# Macaca mulatta FREM2, FRAS1-related extracellular matrix protein 2 [F7HN19]

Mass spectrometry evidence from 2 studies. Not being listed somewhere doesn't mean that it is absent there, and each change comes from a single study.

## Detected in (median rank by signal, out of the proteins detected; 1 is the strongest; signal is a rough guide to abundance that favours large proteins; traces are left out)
- pituitary gland  #2400 of 7200 (1 study)
- kidney  #2600 of 5900 (1 study)

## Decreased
- gestation day 135 vs day 85 — albumin-depleted amniotic fluid from pregnant rhesus macaques — 1.4x (n=7)